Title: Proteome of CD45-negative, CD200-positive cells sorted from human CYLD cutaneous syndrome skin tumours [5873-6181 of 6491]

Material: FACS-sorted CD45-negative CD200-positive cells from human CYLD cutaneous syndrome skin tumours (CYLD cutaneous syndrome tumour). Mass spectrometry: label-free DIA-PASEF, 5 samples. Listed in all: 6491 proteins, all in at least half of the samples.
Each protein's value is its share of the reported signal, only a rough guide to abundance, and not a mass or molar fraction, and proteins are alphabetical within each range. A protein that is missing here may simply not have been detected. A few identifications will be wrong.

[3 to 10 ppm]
A1BG [P04217]
ABCA3 [Q99758]
ABCA5 [Q8WWZ7]
ABCG2 [Q9UNQ0]
ABL1 [P00519]
ACBD5 [Q5T8D3]
ACP3 [P15309]
ADA [P00813]
ADCK2 [Q7Z695]
ADPRH [P54922]
AHNAK2 [Q8IVF2]
AK6 [Q9Y3D8]
AKTIP [Q9H8T0]
ALG10/ALG10B [Q5BKT4]
ANAPC2 [Q9UJX6]
ANPEP [P15144]
APOBEC3F [Q8IUX4]
ARAP3 [Q8WWN8]
ARHGEF10L [Q9HCE6]
ARL6IP4 [Q66PJ3]
ARMC5 [Q96C12]
ASB6 [Q9NWX5]
ASXL2 [Q76L83]
ATP11B [Q9Y2G3]
AVL9 [Q8NBF6]
B3GLCT [Q6Y288]
B4GALT7 [Q9UBV7]
B9D2 [Q9BPU9]
BBS1 [Q8NFJ9]
BBS4 [Q96RK4]
BCL10 [O95999]
BECN1 [Q14457]
BRAP [Q7Z569]
BSDC1 [Q9NW68]
C17orf100 [A8MU93]
C1orf198 [Q9H425]
C2CD2 [Q9Y426]
CABIN1 [Q9Y6J0]
CADM4 [Q8NFZ8]
CAMLG [P49069]
CAMSAP2 [Q08AD1]
CASP6 [P55212]
CC2D2A [Q9P2K1]
CCDC186 [Q7Z3E2]
CCDC88B [A6NC98]
CCNL2 [Q96S94]
CCP110 [O43303]
CD46 [P15529]
CDH11 [P55287]
CDK12 [Q9NYV4]
CDK17 [Q00537]
CDKN2AIPNL [Q96HQ2]
CECR2 [Q9BXF3]
CFAP410 [O43822]
CHADL [Q6NUI6]
CHAF1B [Q13112]
CHMP7 [Q8WUX9]
CHST12 [Q9NRB3]
CLASRP [Q8N2M8]
CLN3 [Q13286]
CNOT11 [Q9UKZ1]
CNTNAP3 [Q9BZ76]
COL3A1 [P02461]
COL5A1 [P20908]
COMMD1 [Q8N668]
COMMD8 [Q9NX08]
COQ8B [Q96D53]
COX18 [Q8N8Q8]
CPT1C [Q8TCG5]
CTIF [O43310]
CWF19L2 [Q2TBE0]
CYTH2 [Q99418]
DAPK3 [O43293]
DCAF10 [Q5QP82]
DDA1 [Q9BW61]
DEAF1 [O75398]
DENND11 [A4D1U4]
DEPDC5 [O75140]
DFFB [O76075]
DGAT1 [O75907]
DHPS [P49366]
DIP2A [Q14689]
DOCK4 [Q8N1I0]
DPAGT1 [Q9H3H5]
EDAR [Q9UNE0]
EHBP1L1 [Q8N3D4]
EIF2AK3 [Q9NZJ5]
EPHA2 [P29317]
ERCC4 [Q92889]
ERI1 [Q8IV48]
EZH1 [Q92800]
FADD [Q13158]
FAM111A [Q96PZ2]
FAM83C [Q9BQN1]
FBXL6 [Q8N531]
FBXW11 [Q9UKB1]
FCHSD1 [Q86WN1]
FERRY3 [Q9NQ89]
FGD6 [Q6ZV73]
FHDC1 [Q9C0D6]
FHIP1B [Q8N612]
FKBP14 [Q9NWM8]
FLNC [Q14315]
FMO4 [P31512]
FMOD [Q06828]
FNIP1 [Q8TF40]
FOCAD [Q5VW36]
GAB1 [Q13480]
GADD45GIP1 [Q8TAE8]
GAS6 [Q14393]
GATAD1 [Q8WUU5]
GCC1 [Q96CN9]
GDPGP1 [Q6ZNW5]
GLMN [Q92990]
GPAM [Q9HCL2]
GPC1 [P35052]
GSTCD [Q8NEC7]
HACE1 [Q8IYU2]
HAUS6 [Q7Z4H7]
HDAC5 [Q9UQL6]
HDAC8 [Q9BY41]
HERPUD2 [Q9BSE4]
HEXD [Q8WVB3]
HLA-E [P13747]
HSPA12B [Q96MM6]
IFT56 [A0AVF1]
IFT81 [Q8WYA0]
IL1RAP [Q9NPH3]
INPP4A [Q96PE3]
IPO13 [O94829]
IQCE [Q6IPM2]
IRS1 [P35568]
IRX2 [Q9BZI1]
ITFG2 [Q969R8]
ITPR1 [Q14643]
JMJD1C [Q15652]
KANK3 [Q6NY19]
KANSL1 [Q7Z3B3]
KBTBD2 [Q8IY47]
KBTBD7 [Q8WVZ9]
KCTD2 [Q14681]
KDM5C [P41229]
KHNYN [O15037]
KIRREL1 [Q96J84]
KMT2B [Q9UMN6]
KMT2E [Q8IZD2]
KNOP1 [Q1ED39]
KRT4 [P19013]
LIAS [O43766]
LIG4 [P49917]
LIMK2 [P53671]
LIN9 [Q5TKA1]
LRATD2 [Q96KN1]
LRRC8E [Q6NSJ5]
LRRTM1 [Q86UE6]
LRSAM1 [Q6UWE0]
LTN1 [O94822]
LYRM2 [Q9NU23]
LYRM9 [A8MSI8]
LZTS2 [Q9BRK4]
MACO1 [Q8N5G2]
MAGI1 [Q96QZ7]
MAP7D1 [Q3KQU3]
MAPT [P10636]
MBLAC1 [A4D2B0]
MCF2L [O15068]
MED31 [Q9Y3C7]
MED8 [Q96G25]
METTL1 [Q9UBP6]
MEX3D [Q86XN8]
MIB1 [Q86YT6]
MKLN1 [Q9UL63]
MNT [Q99583]
MPHOSPH6 [Q99547]
MRM1 [Q6IN84]
MSRB3 [Q8IXL7]
MTMR6 [Q9Y217]
MVK [Q03426]
MYO19 [Q96H55]
MYO1A [Q9UBC5]
N4BP2 [Q86UW6]
NAF1 [Q96HR8]
NCOA7 [Q8NI08]
NFATC2IP [Q8NCF5]
NFKBIL1 [Q9UBC1]
NFYA [P23511]
NKAP [Q8N5F7]
NMD3 [Q96D46]
NOP53 [Q9NZM5]
NPR2 [P20594]
NPRL2 [Q8WTW4]
NSRP1 [Q9H0G5]
NT5C3B [Q969T7]
NUDT2 [P50583]
NXT1 [Q9UKK6]
OFD1 [O75665]
OGN [P20774]
OSBPL11 [Q9BXB4]
OSBPL3 [Q9H4L5]
OXNAD1 [Q96HP4]
P3H3 [Q8IVL6]
PAK5 [Q9P286]
PANK2 [Q9BZ23]
PARG [Q86W56]
PARP4 [Q9UKK3]
PECR [Q9BY49]
PEX10 [O60683]
PFDN4 [Q9NQP4]
PFKFB2 [O60825]
PI4KB [Q9UBF8]
PIKFYVE [Q9Y2I7]
PITPNM1 [O00562]
PLEK2 [Q9NYT0]
PLEKHG4 [Q58EX7]
PLS1 [Q14651]
PLXNA3/PLXNA1 [P51805]
POLL [Q9UGP5]
PPCDC [Q96CD2]
PPIP5K1 [Q6PFW1]
PRKRIP1 [Q9H875]
PSME3IP1 [Q9GZU8]
PTPN14 [Q15678]
RB1 [P06400]
RB1CC1 [Q8TDY2]
RBM47 [A0AV96]
RCBTB2 [O95199]
RELCH [Q9P260]
RFTN1 [Q14699]
RFXANK [O14593]
RHBDF2 [Q6PJF5]
RIOK1 [Q9BRS2]
RIOK2 [Q9BVS4]
RNASEL [Q05823]
RNF11 [Q9Y3C5]
RNF145 [Q96MT1]
RPL22L1 [Q6P5R6]
RTF2 [Q9BY42]
S100A16 [Q96FQ6]
S100A7 [P31151]
S100A8 [P05109]
SAP30 [O75446]
SBNO2 [Q9Y2G9]
SCAP [Q12770]
SCMH1 [Q96GD3]
SECISBP2L [Q93073]
SENP8 [Q96LD8]
SEPSECS [Q9HD40]
SERPINA4 [P29622]
SERPINB8 [P50452]
SETD9 [Q8NE22]
SHBG [P04278]
SIX5 [Q8N196]
SLC29A1 [Q99808]
SLC30A1 [Q9Y6M5]
SLC43A3 [Q8NBI5]
SLX9 [Q9NSI2]
SNX14 [Q9Y5W7]
SNX30 [Q5VWJ9]
SPATS2 [Q86XZ4]
SPG11 [Q96JI7]
STAU2 [Q9NUL3]
STRA6 [Q9BX79]
SULT1A1 [P50225]
SYNE1 [Q8NF91]
SYNJ1 [O43426]
SZRD1 [Q7Z422]
TAB2 [Q9NYJ8]
TADA2B [Q86TJ2]
TAF7 [Q15545]
TBC1D10A [Q9BXI6]
TBC1D2B [Q9UPU7]
TBCEL [Q5QJ74]
TCIRG1 [Q13488]
TDP2 [O95551]
TDRP [Q86YL5]
TEAD3 [Q99594]
TELO2 [Q9Y4R8]
TENT2 [Q6PIY7]
TEX2 [Q8IWB9]
TFDP2 [Q14188]
TIGAR [Q9NQ88]
TIGD1 [Q96MW7]
TJAP1 [Q5JTD0]
TLE2 [Q04725]
TONSL [Q96HA7]
TOR2A [Q5JU69]
TOX3/TOX4 [O15405]
TRAPPC2/TRAPPC2B [P0DI81]
TRIM59 [Q8IWR1]
TRMT2B [Q96GJ1]
TRPM7 [Q96QT4]
TYSND1 [Q2T9J0]
UBAP2 [Q5T6F2]
UIMC1 [Q96RL1]
VEZT [Q9HBM0]
WDR73 [Q6P4I2]
WWTR1 [Q9GZV5]
ZFP36L1 [Q07352]
ZFP36L2 [P47974]
ZFYVE1 [Q9HBF4]
ZNF133 [P52736]
ZNF260 [Q3ZCT1]
ZNF319 [Q9P2F9]
ZNF331 [Q9NQX6]
ZNF525 [Q8N782]
ZNF709 [Q8N972]
ZNF777 [Q9ULD5]
ZNF791 [Q3KP31]
ZNF8 [P17098]